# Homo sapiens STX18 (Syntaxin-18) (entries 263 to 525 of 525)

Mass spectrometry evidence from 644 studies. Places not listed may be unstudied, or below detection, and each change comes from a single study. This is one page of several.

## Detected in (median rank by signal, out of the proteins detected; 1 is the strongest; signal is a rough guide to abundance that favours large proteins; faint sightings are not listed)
* neural stem cells	rank 3900 of 8400 (2 studies, 3100 to 4700)
* Hs 578T cells	rank 3300 of 5800 (1 study)
* BLM cells	rank 3800 of 7700 (1 study)
* osteosarcoma cells	rank 3600 of 7100 (1 study)
* A549 cells (Homo sapiens with Simian adenovirus Y25 with Severe acute respiratory syndrome coronavirus 2)	rank 3400 of 6400 (1 study)
* iPSC-derived midbrain dopaminergic neurons	rank 3500 of 6800 (2 studies, 3500 to 3600)
* NCI-H660 cells	rank 4200 of 9500 (1 study)
* bronchial epithelial cells	rank 2900 of 4600 (2 studies, 2500 to 3300)
* SUM159PT cells	rank 3500 of 6400 (3 studies, 2000 to 4000)
* cultured breast cell line	rank 3600 of 6900 (1 study)
* DLD-1 cells	rank 4100 of 8900 (3 studies, 3900 to 5700)
* iPSC-derived neurons	rank 3700 of 7500 (2 studies, 3500 to 4000)
* AML blasts	rank 3300 of 5800 (2 studies, 3000 to 3600)
* Mono-Mac-6 cells	rank 3400 of 6000 (1 study)
* NCI-H1975 cells	rank 3900 of 7900 (1 study)
* prostate cancer organoids	rank 3700 of 7100 (1 study)
* AML cells	rank 3400 of 6000 (3 studies, 2300 to 3500)
* peripheral blood leukocytes	rank 2800 of 4100 (1 study)
* OCI-AML2 cells	rank 3200 of 5200 (2 studies, 2500 to 3800)
* A549 cells	rank 3700 of 7100 (18 studies, middle half 3200 to 3800)
* gastric cancer cell lines	rank 3800 of 7500 (1 study)
* kidney cortex	rank 3400 of 6200 (1 study)
* HFF-1 cells	rank 3700 of 7200 (2 studies, 2900 to 4600)
* pancreatic tumor	rank 4000 of 8200 (2 studies, 3800 to 4100)
* substantia nigra	rank 3200 of 5200 (1 study)
* HEK293 cells	rank 3700 of 7100 (29 studies, middle half 2600 to 4100)
* bile duct	rank 3000 of 4600 (1 study)
* MM.1S cells	rank 3400 of 5900 (3 studies, 3300 to 3800)
* MIA PaCa-2 cells	rank 3500 of 6100 (5 studies, 2500 to 3600)
* OCI-AML3 cells	rank 3200 of 5200 (2 studies, 2600 to 3800)
* cardiac organoids	rank 3600 of 6600 (1 study)
* pancreas	rank 3200 of 5400 (2 studies, 2600 to 3900)
* ME-1 cells	rank 3400 of 5800 (1 study)
* peripheral blood AML blasts	rank 3300 of 5500 (1 study)
* MCF-7 cells	rank 3800 of 7400 (11 studies, middle half 3200 to 4400)
* HPNE cells	rank 3100 of 4900 (1 study)
* HFF-1 cells (Homo sapiens with Human betaherpesvirus 5)	rank 3200 of 5100 (1 study)
* lymphoma cell lines	rank 4200 of 9100 (1 study)
* RC-K8 cells	rank 3900 of 7800 (1 study)
* liver metastasis	rank 3700 of 7000 (1 study)
* Ewing sarcoma xenograft tumors (Homo sapiens with Mus musculus)	rank 3300 of 5600 (1 study)
* iPSC-derived retinal pigment epithelium	rank 3900 of 7600 (1 study)
* iPS cells	rank 3800 of 7100 (2 studies, 2500 to 5000)
* OV81.2 cells	rank 3800 of 7200 (1 study)
* Panc-1 cells	rank 3800 of 7200 (4 studies, 2600 to 4400)
* Caco-2 cells	rank 3800 of 7100 (2 studies, 2900 to 4600)
* UT-7 cells	rank 3400 of 5900 (1 study)
* left ventricle	rank 3500 of 6100 (2 studies, 3400 to 3700)
* cultured cancer cells	rank 4100 of 8300 (1 study)
* peripheral blood leukemia cells	rank 3400 of 5600 (2 studies, 3200 to 3500)
* right atrium	rank 3300 of 5200 (2 studies, 2900 to 3600)
* kidney tubulointerstitium	rank 3700 of 6800 (1 study)
* SK-MEL-28 cells	rank 4700 of 11000 (1 study)
* A431 cells	rank 4100 of 8000 (2 studies, 3200 to 5000)
* giant cell tumor of bone cells	rank 3800 of 7000 (1 study)
* BT-474 cells	rank 4100 of 8000 (2 studies, 3200 to 4900)
* trophoblast stem cells	rank 3300 of 5200 (2 studies, 2500 to 4100)
* SW620 cells	rank 3800 of 6800 (3 studies, 3200 to 4400)
* VCaP cells	rank 3600 of 6300 (2 studies, 3400 to 3800)
* pancreatic duct-like organoids	rank 3300 of 5200 (2 studies, 2900 to 3700)
* SEM cells	rank 4100 of 8100 (1 study)
* microglia	rank 3900 of 7200 (1 study)
* 1321N1 cells	rank 4800 of 11000 (1 study)
* HPAF-II cells	rank 3200 of 4900 (1 study)
* fibroblasts (Homo sapiens with Human betaherpesvirus 5)	rank 3800 of 6900 (1 study)
* induced neurons	rank 4000 of 7600 (3 studies, 2800 to 4400)
* SD-1 cells	rank 3500 of 5700 (1 study)
* SK-N-BE(2) cells (Homo sapiens with Human alphaherpesvirus 3)	rank 3400 of 5600 (1 study)
* RKO cells	rank 3900 of 7100 (4 studies, 2100 to 4300)
* SW1990 cells	rank 3900 of 7000 (1 study)
* Hep3B2.1-7 cells	rank 3800 of 6600 (1 study)
* aortic endothelial cells	rank 3600 of 6100 (2 studies, 2200 to 5100)
* RD cells	rank 4100 of 7700 (2 studies, 2600 to 5500)
* enteroids	rank 3700 of 6300 (1 study)
* Calu-3 cells (Homo sapiens with Severe acute respiratory syndrome coronavirus 2)	rank 4000 of 7400 (2 studies, 3100 to 4800)
* kidney tubules	rank 3300 of 5000 (1 study)
* prostate cancer cells	rank 3900 of 7100 (3 studies, 1300 to 4700)
* LNCaP cells	rank 3800 of 6300 (5 studies, 1200 to 4200)
* T-REx-293 cells	rank 4000 of 7100 (2 studies, 3300 to 4700)
* iPSC-derived dopaminergic neurons	rank 4400 of 8800 (1 study)
* A549-ACE2 cells (Homo sapiens with Severe acute respiratory syndrome-related coronavirus)	rank 3300 of 4800 (1 study)
* umbilical vein endothelial cells	rank 3700 of 5900 (2 studies, 2800 to 4500)
* U-87 MG cells	rank 4200 of 7900 (2 studies, 3900 to 4500)
* NT2-D1 cells	rank 3400 of 5000 (1 study)
* brain	rank 3600 of 5700 (2 studies, 3100 to 4100)
* HL-60 cells	rank 3600 of 5700 (3 studies, 2400 to 3700)
* interventricular septum	rank 3500 of 5400 (1 study)
* LX-2 cells	rank 4100 of 7300 (2 studies, 3700 to 4500)
* U1 cells (Homo sapiens with Human immunodeficiency virus 1)	rank 3900 of 6400 (1 study)
* brain microvascular endothelial cells	rank 3900 of 6500 (2 studies, 3600 to 4200)
* PL-21 cells	rank 3700 of 5700 (1 study)
* HMC3 cells	rank 4300 of 8100 (2 studies, 3900 to 4800)
* liver sinusoidal endothelial cells	rank 4000 of 6800 (1 study)
* A375 cells	rank 4300 of 8000 (3 studies, 2800 to 4400)
* myocardium	rank 3800 of 6000 (1 study)
* QBI-293 cells	rank 4100 of 7000 (1 study)
* melanoma	rank 4200 of 7300 (1 study)
* iPSC-derived cardiac cells	rank 4000 of 6800 (1 study)
* intestinal organoid monolayers (Homo sapiens with microbial community)	rank 3900 of 6300 (1 study)
* SIG-M5 cells	rank 3700 of 5800 (1 study)
* TEX cells	rank 4000 of 6800 (1 study)
* HEL92.1.7 cells	rank 3700 of 5800 (1 study)
* LGG275 astrocytoma cells	rank 3600 of 5300 (1 study)
* LS174T cells	rank 3800 of 6000 (1 study)
* MNT-1 cells	rank 3800 of 5800 (2 studies, 2100 to 5400)
* AMO-1 cells	rank 3600 of 5300 (1 study)
* A549 cells (Homo sapiens with Influenza B virus)	rank 3600 of 5300 (1 study)
* SNU-387 cells	rank 4000 of 6300 (2 studies, 3300 to 4600)
* pancreatic cancer cells	rank 4000 of 6300 (3 studies, 1900 to 4100)
* DKFZ-BT66 cells	rank 3800 of 5700 (1 study)
* urothelial cells	rank 4400 of 7500 (1 study)
* SKM-1 cells	rank 3900 of 6000 (1 study)
* iPSC-derived microglia	rank 4100 of 6700 (2 studies, 3900 to 4400)
* DKFZ-BT40 cells	rank 3800 of 5600 (1 study)
* Flp-In T-REx 293 cells	rank 4600 of 8300 (1 study)
* lentoid bodies	rank 4800 of 8700 (1 study)
* MOLM-13 cells	rank 4400 of 7600 (2 studies, 3600 to 5300)
* MV4-11 cells	rank 4200 of 6700 (4 studies, 1900 to 5300)
* SK-N-BE(2) cells	rank 4200 of 6600 (2 studies, 3400 to 4900)
* HaCaT cells	rank 4700 of 8400 (3 studies, 2800 to 5500)
* KG-1a cells	rank 4000 of 6000 (1 study)
* KM12SM cells	rank 4200 of 6700 (1 study)
* OCI-AML5 cells	rank 4000 of 5900 (1 study)
* NB4 cells	rank 4000 of 6000 (1 study)
* endothelial colony forming cells	rank 4700 of 8300 (1 study)
* urothelial cells (Homo sapiens with BK polyomavirus)	rank 4500 of 7500 (1 study)
* KM12L4a cells	rank 3900 of 5600 (1 study)
* HUVEC	rank 4500 of 7500 (4 studies, 3400 to 5400)
* HT-29 cells	rank 4800 of 8300 (4 studies, 2800 to 6100)
* liver endothelial cells	rank 4800 of 8400 (1 study)
* blood outgrowth endothelial cells	rank 4800 of 8300 (1 study)
* Flp-In 293 cells	rank 4600 of 7700 (1 study)
* GAMG cells	rank 4600 of 7400 (1 study)
* cardiac endothelial cells	rank 4900 of 8400 (1 study)
* AC16 cells	rank 4300 of 6500 (2 studies, 4200 to 4400)
* SET-2 cells	rank 4100 of 5900 (1 study)
* KG-1 cells	rank 4200 of 6000 (1 study)
* MEG-01 cells	rank 4700 of 7400 (1 study)
* MDA-MB-468 cells	rank 5100 of 8800 (2 studies, 3600 to 6500)
* SaOS-2 cells	rank 4600 of 7000 (1 study)
* LNCaP AI cells	rank 4500 of 6700 (1 study)
* MD55A3 cells	rank 4800 of 7700 (1 study)
* OVCAR-3 cells	rank 4700 of 7300 (1 study)
* skin tumor	rank 4500 of 6500 (1 study)
* medulloblastoma	rank 5000 of 7700 (2 studies, 4700 to 5200)
* synovial membrane	rank 4700 of 7000 (1 study)
* BT-549 cells	rank 5000 of 7500 (1 study)
* kidney endothelial cells	rank 5300 of 8500 (1 study)
* D283 Med cells	rank 5600 of 9600 (1 study)
* medulloblastoma tumor	rank 5300 of 8300 (1 study)
* lung endothelial cells	rank 5400 of 8500 (1 study)
* Merkel cell carcinoma xenograft tumor (Homo sapiens with Mus musculus)	rank 6200 of 11000 (1 study)
* brain endothelial cells	rank 5500 of 8500 (1 study)
* LP-1 cells	rank 5400 of 8100 (1 study)
* OPM-2 cells	rank 5500 of 8100 (1 study)

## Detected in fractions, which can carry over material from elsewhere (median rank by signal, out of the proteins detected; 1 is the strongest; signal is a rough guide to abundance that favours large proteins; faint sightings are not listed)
* HEK293T cells, REEP5-positive ER membrane vesicles	rank 60 of 3700 (1 study)
* HEK293T cells, SEC61b-positive ER membrane vesicles	rank 120 of 1700 (1 study)
* HEK293T cells, microsomes	rank 600 of 6400 (1 study)
* lung adenocarcinoma cell lines, membranes	rank 460 of 2200 (1 study)
* retinal pigment epithelium, mitochondria-enriched fraction	rank 790 of 4100 (1 study)
* NB-EBC1 cells, plasma membrane	rank 1100 of 5000 (1 study)
* HEK293 cells, mitochondria	rank 1500 of 7000 (2 studies, 1300 to 1600)
* Huh7 cells, cytoplasm	rank 1500 of 5700 (1 study)
* neuroblastoma xenograft, plasma membrane	rank 1300 of 4400 (1 study)
* fibroblasts, organelles (Homo sapiens with Murine respirovirus)	rank 1700 of 6700 (1 study)
* fibroblasts, organelles	rank 1700 of 6700 (1 study)

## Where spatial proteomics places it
* endoplasmic reticulum	Flp-In 293 cells, MRC-5 cells, U2OS cells, HEK293 cells, THP-1 cells, iNeurons, CFBE41o- cells, A549 cells

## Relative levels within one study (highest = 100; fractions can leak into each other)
* biliary tract cancer cell lines 100, prostate cancer cell lines 83, thyroid cancer cells 81, soft tissue cancer cell lines 73, down to kidney cancer cell lines 36
* CAL-51 cells 100, HCC1419 cells 72, HCC38 cells 66, MDA-MB-157 cells 62, down to SUM149PT cells 47
* MDA-MB-231 cells 100, SUM185PE cells 84, MDA-MB-453 cells 84, HCC1599 cells 79, down to HCC2157 cells 57
* Huh7 cells 100, HepG2 cells 84, SNU-182 cells 61, HLE cells 54, down to PH5CH hepatocytes 17
* SK-MEL-2 cells 100, NCI-H2030 cells 82, SK-MEL-147 cells 80, Jurkat cells 77, down to A431 cells 27
* Panc 10.05 cells 100, MIA PaCa-2 cells 71, AsPC-1 cells 67, HPAC cells 66, down to PANC-1 cells 22
* Huh7 cells 100, HepG2 cells 85, SNU-182 cells 62, HLE cells 55, down to PH5CM-LTb1 cells 8
* fractions of HEK293T cells: REEP5-positive ER membrane vesicles 100, microsomes 8, whole 2
* fractions of HEK293T cells: SEC61b-positive ER membrane vesicles 100, microsomes 18, whole 6
* fractions of MDA-MB-231 cells: motile vesicles 100, large extracellular vesicles 59, blebbisomes 42, small extracellular vesicles 11

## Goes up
* migrasomes purified from human 786-O renal carcinoma cells | ITM2B knockdown vs control | 1.5× (n=3)
* human ASC/TERT1 adipose-derived mesenchymal stem cells carrying an empty vector | osteogenic induction for 14 days vs growth medium (day 0), mock control cells | 2.9× (n=3)
* primary B cells isolated from human peripheral blood and cultured | EBV infection (14 days) vs uninfected | 1.3× (n=3)
* cultured human cells (FamC set) | Torin plus ATR inhibitor vs Torin alone | 1.3× (n=4)
* cultured human cells | FBL knockdown vs scrambled control, 96 h | 1.8× (n=3)
* adipocytes differentiated in culture from stromal vascular fraction cells of human subcutaneous adipose tissue | rosiglitazone vs solvent control | 1.6× (n=7)
* human HEK293T cells | MG132 vs DMSO in cysteine-free medium | 2.1× (n=4)
* human HMC3 microglial cells | narciclasine (24 h) vs DMSO | 1.7× (n=3)
* NP-40-soluble fraction of human IMR90 lung fibroblasts | replicative senescent vs proliferative | 1.6× (n=4)
* proliferative early-passage human IMR90 lung fibroblasts | Inflachromene (5 days) vs untreated | 1.7× (n=3)
* H9 human embryonic stem cells differentiating into induced neurons by NGN2 induction | day 1 vs day 0 of neuronal differentiation | 1.3× (n=2)
* H9 human embryonic stem cells differentiating into induced neurons by NGN2 induction | day 2 vs day 0 of neuronal differentiation | 1.3× (n=2)
* H9 human embryonic stem cells differentiating into induced neurons by NGN2 induction | day 4 vs day 0 of neuronal differentiation | 1.4× (n=2)
* H9 human embryonic stem cells differentiating into induced neurons by NGN2 induction | day 6 vs day 0 of neuronal differentiation | 1.4× (n=2)
* human H9 embryonic stem cell-derived induced neurons at day 20 of differentiation | ATG12 knockout vs wild type | 1.4× (n=4)
* human iPSC-derived cardiomyocytes | day 60 vs day 5 of maturation, cTnC D65A mutant | 1.8× (n=3)
* human Ff-I01 iPSCs differentiated into hepatocyte-like cells in 2D culture | day 7 of differentiation vs day 0 iPSCs | 1.4× (n=3)
* human Ff-I01 iPSCs differentiated into hepatocyte-like cells in 2D culture | day 9 of differentiation vs day 0 iPSCs | 1.5× (n=3)
* human Ff-I01 iPSCs differentiated into hepatocyte-like cells in 2D culture | day 11 of differentiation vs day 0 iPSCs | 1.7× (n=3)
* human Ff-I01 iPSCs differentiated into hepatocyte-like cells in 2D culture | day 13 of differentiation vs day 0 iPSCs | 1.7× (n=3); this study has 2 more such comparisons
* human K029A melanoma cells | chronic BRAF-inhibitor resistant vs parental, both DMSO-treated | 1.3× (n=3)
* immortalized human KM155C25 skeletal muscle satellite cells | differentiation day 3 (72 h) vs proliferating myoblasts (day -1) | 1.4× (n=3)
* immortalized human KM155C25 skeletal muscle satellite cells | differentiation day 4 (96 h) vs proliferating myoblasts (day -1) | 1.6× (n=3)
* immune cell-depleted cell pellets (tumor, hepatocyte and stromal cells) from liver tissue of patients with hepatocellular carcinoma | hepatocellular carcinoma tumor vs adjacent non-tumorous liver | 1.5× (n=29)
* human MCF7 breast cancer cells | STARD7 shRNA knockdown vs control shRNA | 1.9× (n=3)
* human MCF7 breast cancer cells | long-term estrogen-deprived (LTED) vs parental, both serum-starved and unstimulated | 1.7× (n=3)
* human MCF7 breast cancer cells | long-term estrogen-deprived (LTED) cells in their own estrogen-free medium vs parental cells in normal medium | 2× (n=3)
* human MCF7 breast cancer cells | long-term estrogen deprivation vs parental regular medium | 1.9× (n=3)
* human MDA-MB-231 breast cancer cells | palbociclib (7 days) vs DMSO, serum-free medium for the last 24 h | 1.3× (n=3)
* human MM.1S multiple myeloma cells | E14 (1 µM, 18 h) vs DMSO | 2.2× (n=4)
* pancreatic cells differentiated in vitro from human embryonic stem cell line HUES8 | day 59 duct-like organoids vs day 13 pancreatic progenitors | 1.3× (n=3)
* patient-derived organoids from metastatic prostate cancer (line B110L) | olaparib plus abiraterone vs olaparib alone (24 h) | 1.6× (n=2)
* human ReNcell neural stem cells differentiated into neurons | day 18 vs day 0 of neuronal induction, 2D culture | 1.8× (n=2)
* human SH-SY5Y neuroblastoma cells | differentiation for 10 days vs undifferentiated, wild type | 1.8× (n=3)
* human U937 promonocytic cells | DON vs untreated | 1.3× (n=3)
* human UM-Chor1 chordoma cells expressing Cas9 | TBXT-inhibiting DARPin D4 vs control DARPin E3_5, both with non-targeting sgRNA | 1.5× (n=3)
* human UM-Chor1 chordoma cells expressing Cas9 | TBXT-inhibiting DARPin D4 vs control DARPin E3_5, both with IGFBP3 knockout | 1.5× (n=3)

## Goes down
* human 22Rv1 prostate cancer cells | PeS-9 (4 µM, 4 h) vs DMSO vehicle | 1.6× (n=3)
* human cerebral organoids derived from stem cells | day 120 vs day 0 of differentiation | 1.3× (n=4)
* 10-week cortical organoids differentiated from human induced pluripotent stem cells vs human induced pluripotent stem cells (UCLiOO017-A-1 line) | cortical organoids (IDMA medium) vs undifferentiated iPSCs | 2.8× (n=3)
* cultured human cells (FamC set) | Torin vs DMSO | 1.5× (n=4)
* normal human dermal fibroblasts cultured in vitro | conversion into adipocyte-like cells vs non-converted fibroblasts | 5.7× (n=6)
* human HEK-293 cells with a doxycycline-inducible GFP-TDP-43 wild type transgene | doxycycline induction of GFP-TDP-43 wild type vs uninduced | 1.6× (n=4)
* lysosomes purified from human HEK293T cells | LYSET knockout vs wild type | 1.9× (n=3)
* human Huh7.5 hepatoma cells transduced with lentivirus | Zika virus infection vs mock, in empty-vector control cells | 2× (n=4)
* induced hepatocytes differentiated from human iPSCs in culture vs human induced pluripotent stem cells | induced hepatocytes vs iPSCs, both control | 1.6× (n=5)
* human iPSC-derived cells carrying doxycycline-inducible NGN2, cultured feeder-free | day 7 of neuronal induction vs undifferentiated iPSCs | 1.7× (n=3)
* human iPSC-derived cells carrying doxycycline-inducible NGN2, cultured feeder-free | day 14 of neuronal induction vs undifferentiated iPSCs | 1.8× (n=3)
* human induced pluripotent stem cells 201B7 vs human dermal fibroblasts HDF1388 in culture | iPSC 201B7 vs parental dermal fibroblasts | 1.8× (n=3)
* human KOLF2.1J iPSCs differentiated into neurons in culture | day 7 of neuronal differentiation vs undifferentiated iPSCs | 2.6× (n=5)
* human KOLF2.1J iPSCs differentiated into neurons in culture | day 10 of neuronal differentiation vs undifferentiated iPSCs | 4.9× (n=5)
* human KOLF2.1J iPSCs differentiated into neurons in culture | day 21 of neuronal differentiation vs undifferentiated iPSCs | 2.6× (n=5)
* membrane proteins from human lung adenocarcinoma cell lines | CL1-5 cell line vs CL1-0 cell line | 1.9× (n=3)
* human N/TERT keratinocytes grown on fibronectin-coated dishes for 96 h | HPV8 E7 expression vs empty vector | quantified only in Empty vector (n=6)
* bioprinted 3D vascularized placenta barrier tissue models made from primary human trophoblasts and stroma cells | late-stage vs early-stage model | 2.1× (n=3)
* human SEM B-cell acute lymphoblastic leukemia cells carrying an auxin-inducible degron on CTCF | CTCF degradation by IAA (48 h) vs untreated | 1.4× (n=3)

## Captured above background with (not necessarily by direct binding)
* GFP pull-downs from human cultured epithelial cells | TXNDC15-GFP pull-down vs control IP | quantified only in TXNDC15-GFP IP (n=2)
* GFP-nanobody pull-downs from human endothelial cells expressing mEGFP-tagged proteins | mEGFP-STXBP5 VAMP-like domain pull-down vs mEGFP alone | quantified only in VLD pull-down (n=3)
* lysosome immunoprecipitates (LysoIP, HA-tagged) from patient-derived glioblastoma stem-like cells vs FLAG-tag control immunoprecipitates from patient-derived glioblastoma stem-like cells | HA lysosome IP vs FLAG control IP, both DMSO-treated | 2.8× (n=4)
* Sec61b pull-downs from human HEK293 cells | wild-type Sec61b pull-down vs control pull-down | quantified only in Sec61b WT (n=2)
* Sec61b pull-downs from human HEK293 cells | wild-type Sec61b pull-down with ER stress-inducing drug vs control pull-down | quantified only in Sec61b WT + drug (n=2)
* GFP-Trap pull-downs from human HEK293T cells transiently expressing split-Venus constructs | ARL6IP1 homodimer (V1-ARL6IP1/V2-ARL6IP1) pull-down vs Venus control | quantified only in ARL6IP1 homodimer (n=3)
* anti-GFP BiCAP pull-downs from human HEK293T cells co-expressing V1 and V2 constructs | FAM134B BiCAP pull-down vs control vector pull-down | 3.4× (n=3)
* anti-GFP BiCAP pull-downs from human HEK293T cells co-expressing V1 and V2 constructs | FAM134B BiCAP pull-down vs control vector pull-down, both with Torin 1 | 3.7× (n=3)
* anti-FLAG pull-downs from human HEK293T cells co-expressing PLD3 and FICD | PLD3-FLAG pull-down vs untagged PLD3 control | quantified only in PLD3-FLAG bait (n=3)
* anti-FLAG pull-downs from mitochondria of human HEK293T cells | TOMM22-FLAG pull-down vs empty vector pull-down | 2.3× (n=4)
* streptavidin pull-downs from ER membrane fractions of human HEK293T cells treated with oleic acid | TurboID-TMEM120A vs TurboID-NES | 8.4× (n=3)
* GFP-Trap pull-downs from lentivirally transduced human HUVECs | mEGFP-SEC22B pull-down vs mEGFP alone pull-down | 91× (n=3)
* anti-GFP pull-downs from human MCF-7 cells overexpressing GFP-tagged proteins vs anti-GFP pull-downs from human MCF-7 cells overexpressing GFP | GFP-TSPN6 pull-down vs GFP alone | quantified only in GFP-TSPN6 (n=4)
* BioID proximity-labelled proteins from human T-REx HEK293 cells | Env BioID vs negative control | 6.5× (n=4)
* BioID proximity-labelled proteins from human T-REx HEK293 cells | NS2A BioID vs negative control | 21× (n=3)
* BioID proximity-labelled proteins from human T-REx HEK293 cells | NS2B BioID vs negative control | 7.1× (n=4)
* BioID proximity-labelled proteins from human T-REx HEK293 cells | NS4A BioID vs negative control | 25× (n=4)
* BioID proximity-labelled proteins from human T-REx HEK293 cells | NS4B BioID vs negative control | 13× (n=4)
* APEX2 proximity-labelling streptavidin pull-downs from human U2OS Flp-In T-REx cells expressing mitochondria-anchored FRB-FIS1 | APEX2-ULK1-K46I vs APEX2 alone, both tethered to mitochondria | 3.6× (n=3)

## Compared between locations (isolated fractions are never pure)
* Homo sapiens CD4+ T cells | membrane/organelle fraction vs cytosol, resting cells | 3.5× higher (n=3)
* cortical brain tissue of healthy adult humans | isolated cerebral vessels vs bulk cortical tissue | 2.7× higher (n=4)
* human HEK293T cells expressing cleavable epitope-tagged REEP5 | microsomes vs cell lysate | 3× higher (n=3)
* human HEK293T cells expressing cleavable epitope-tagged SEC61b | microsomes vs cell lysate | 2.3× higher (n=3)
* Homo sapiens | HepG2 cells vs PH5CH hepatocytes | 4.8× higher (n=3)
* Homo sapiens | HLE cells vs PH5CH hepatocytes | 3.1× higher (n=3)
* Homo sapiens | HT-29 cells vs iPSCs | 1.5× lower (n=3)
* extracellular vesicles from human MDA-MB-231 breast cancer cells | MoVes vs small EVs | 9.1× higher (n=3)

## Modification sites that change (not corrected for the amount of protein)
* S189 phosphorylation (Q9P2W9): human pluripotent stem cells differentiating into cerebral organoids | 4 days vs 0 min of differentiation | 1.4× lower (n=4)
* S189 phosphorylation (Q9P2W9): human pluripotent stem cells differentiating into cerebral organoids | 8 days vs 0 min of differentiation | 1.5× lower (n=4)
* S34 phosphorylation (Q9P2W9): human ML-1 cells | 10% serum (10 min) vs untreated | 24× lower (n=4)